# Lipids in spent medium of Veillonella parvula grown on lactate

Veillonella parvula is an anaerobic gut and oral bacterium that uses lactate as its main carbon source. A xanthine dehydrogenase-disrupted strain (SKV38 xdh::cat) was grown anaerobically to mid-exponential phase in a yeast extract and casein digest medium supplemented with lactate, and the cell-free culture supernatant was profiled for lipids by reversed-phase LC-MS in positive mode.

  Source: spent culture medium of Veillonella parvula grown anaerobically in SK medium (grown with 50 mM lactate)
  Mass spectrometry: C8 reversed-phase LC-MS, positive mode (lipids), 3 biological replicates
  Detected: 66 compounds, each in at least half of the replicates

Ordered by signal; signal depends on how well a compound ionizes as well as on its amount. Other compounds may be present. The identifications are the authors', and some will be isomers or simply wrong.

metabolite	seen_in
TG 48:0	3/3
TG 46:0	3/3
TG 47:0	3/3
DG 36:0	3/3
MG 18:0	3/3
TG 45:0	3/3
TG 54:3	3/3
TG 49:0	3/3
TG 44:0	3/3
TG 50:0	3/3
DG 34:0	3/3
TG 43:0	3/3
TG 52:0	3/3
TG 52:2	3/3
TG 42:0	3/3
TG 54:4	3/3
TG 51:0	3/3
TG 48:1	3/3
TG 50:2	3/3
TG 50:1	3/3
DG 32:0	3/3
TG 54:5	3/3
TG 52:3	3/3
TG 48:2	3/3
TG 49:1	3/3
TG 47:1	3/3
TG 54:2	3/3
TG 54:1	3/3
TG 46:1	3/3
DG 30:0	3/3
DG 31:0	3/3
TG 54:6	3/3
TG 49:2	3/3
TG 52:1	3/3
TG 52:4	3/3
TG 51:2	3/3
TG 50:3	3/3
TG 47:2	3/3
TG 45:1	3/3
TG 46:2	3/3
TG 44:1	3/3
TG 51:1	3/3
CE 18:1	3/3
CE 16:1	3/3
TG 48:3	3/3
PE 36:1	3/3
TG 51:3	3/3
DG 36:2	3/3
TG 49:3	3/3
TG 58:2	3/3
DG 34:1	3/3
MG 14:0	3/3
DG 32:1	3/3
PE P-34:2 or PE O-34:3	3/3
CE 16:0	3/3
MG 16:1	3/3
CE 18:2	3/3
DG 36:1	3/3
TG 44:2	3/3
DG 34:2	3/3
DG 34:3	3/3
DG 32:2	3/3
Sphingosine	3/3
PE P-36:1 or PE O-36:2	3/3
DG 35:1	2/3
DG 35:2	3/3

Triacylglycerols dominate, with fully saturated species such as TG 48:0, 46:0 and 47:0 ranking highest, alongside saturated diacylglycerol and monoacylglycerol. Much of this lipid content is likely carried over from the yeast extract and casein digest of the medium rather than secreted by the bacteria; cholesteryl esters in particular are unlikely to be bacterial products.